**TUBB, Tubulin beta chain in Sus scrofa**

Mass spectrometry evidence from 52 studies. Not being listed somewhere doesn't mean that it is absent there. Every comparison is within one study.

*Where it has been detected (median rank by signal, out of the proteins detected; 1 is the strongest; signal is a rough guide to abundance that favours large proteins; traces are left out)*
- WSL cells [rank 22 of 3300 (2 studies, 18 to 26)]
- proximal colon [rank 27 of 3500 (1 study)]
- muscle satellite cells [rank 25 of 2700 (1 study)]
- distal colon [rank 29 of 3200 (1 study)]
- pancreatic ductal organoids [rank 48 of 8300 (1 study)]
- artery [rank 29 of 2100 (1 study)]
- duodenum [rank 39 of 3500 (1 study)]
- monocyte-derived macrophages [rank 9 of 170 (1 study)]
- monocyte-derived macrophages (Sus scrofa with Suid alphaherpesvirus 1) [rank 10 of 200 (1 study)]
- cecum [rank 43 of 3500 (1 study)]
- ileum [rank 43 of 3300 (1 study)]
- lung [rank 50 of 4200 (2 studies, 22 to 79)]
- Sertoli cells [rank 6 of 59 (1 study)]
- monocyte-derived macrophages (Sus scrofa with African swine fever virus) [rank 14 of 270 (1 study)]
- IPEC-J2 cells (Sus scrofa with Salmonella enterica) [rank 39 of 2100 (1 study)]
- jejunum (Sus scrofa domesticus with Porcine epidemic diarrhea virus) [rank 31 of 1300 (1 study)]
- jejunum [rank 52 of 3500 (1 study)]
- IPEC-J2 cells [rank 41 of 2000 (1 study)]
- anterior pituitary cells [rank 77 of 6400 (1 study)]
- granulosa cells [rank 58 of 3700 (2 studies, 15 to 100)]
- stomach pylorus [rank 55 of 3000 (1 study)]
- stomach fundus [rank 49 of 2400 (1 study)]
- liver [rank 62 of 3700 (2 studies, 56 to 69)]
- jejunum [rank 46 of 1300 (1 study)]
- caudate nucleus [rank 98 of 5100 (1 study)]
- pancreas [rank 120 of 6500 (2 studies, 25 to 210)]
- breast [rank 73 of 2200 (1 study)]
- lung [rank 110 of 4600 (1 study)]
- airway leukocytes [rank 84 of 2400 (1 study)]
- lung lower lobe [rank 110 of 3200 (1 study)]
- lung upper lobe [rank 110 of 2900 (1 study)]
- cerebral cortex [rank 150 of 4600 (1 study)]
- longissimus dorsi muscle [rank 170 of 5100 (1 study)]
- maxillary alveolar bone [rank 51 of 430 (1 study)]
- mandibular alveolar bone [rank 50 of 400 (1 study)]
- small intestine submucosa [rank 94 of 1300 (1 study)]
- triceps brachii muscle [rank 83 of 950 (1 study)]
- endometrium [rank 190 of 5100 (1 study)]
- adenohypophysis [rank 140 of 2600 (1 study)]
- biceps femoris muscle [rank 85 of 910 (1 study)]
- skeletal muscle (thigh) [rank 120 of 1700 (1 study)]
- peripheral blood mononuclear cells [rank 160 of 2800 (1 study)]
- retina [rank 73 of 610 (3 studies, 56 to 76)]
- right atrium [rank 210 of 5200 (1 study)]
- left atrium [rank 230 of 5200 (1 study)]
- skeletal muscle (upper arm) [rank 130 of 1600 (1 study)]
- right ventricle [rank 230 of 5000 (1 study)]
- left ventricle [rank 250 of 5000 (1 study)]
- heart [rank 170 of 1700 (3 studies, 110 to 320)]
- skeletal muscle [rank 170 of 1800 (4 studies, 65 to 260)]
- articular cartilage [rank 100 of 520 (1 study)]
- heart left ventricle [rank 240 of 2400 (2 studies, 170 to 300)]
- vocal fold [rank 210 of 1600 (1 study)]
- skeletal muscle [rank 190 of 780 (1 study)]
- glomerulus [rank 300 of 1400 (1 study)]
- heart [rank 310 of 1400 (1 study)]
- liver [rank 340 of 1500 (1 study)]
- blood plasma [rank 300 of 1000 (1 study)]
- kidney [rank 560 of 3300 (1 study)]
- fermented sausage (Sus scrofa with Lactococcus lactis) [rank 600 of 1900 (1 study)]
- sperm [rank 1100 of 1800 (1 study)]

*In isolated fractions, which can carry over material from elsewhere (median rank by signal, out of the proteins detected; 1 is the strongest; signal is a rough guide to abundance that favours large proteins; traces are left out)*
- artery, decellularized extracellular matrix [rank 35 of 2400 (1 study)]
- breast, decellularized extracellular matrix [rank 39 of 1300 (1 study)]
- liver, microsomes [rank 45 of 1600 (1 study)]
- liver, microsomes [rank 44 of 1000 (2 studies, 31 to 56)]
- heart, extracellular matrix [rank 42 of 530 (1 study)]
- stomach, extracellular matrix [rank 46 of 560 (1 study)]
- stomach, decellularized extracellular matrix [rank 47 of 310 (1 study)]
- small intestine, decellularized extracellular matrix [rank 71 of 320 (1 study)]
- kidney, cytosol [rank 190 of 1600 (1 study)]
- gastric parietal cells, tubulovesicles [rank 290 of 2400 (1 study)]
- liver, cytosol [rank 240 of 1300 (1 study)]
- gastric parietal cells, stimulation-associated vesicles [rank 350 of 2400 (1 study)]

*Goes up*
- skeletal muscle of domestic pigs; DMD exon 52 deletion vs wild type, 4 months old: 1.9x (n=4)
- skeletal muscle of domestic pigs; DMD exon 52 deletion vs wild type, older than 6 months: 3x (n=2)

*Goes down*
- longissimus dorsi muscle of large-body Lijiang pigs; 6 months vs 0 months old, large-body Lijiang pigs: 1.5x (n=3)
- longissimus dorsi muscle of small-body Lijiang pigs; 6 months vs 0 months old, small-body Lijiang pigs: 1.7x (n=3)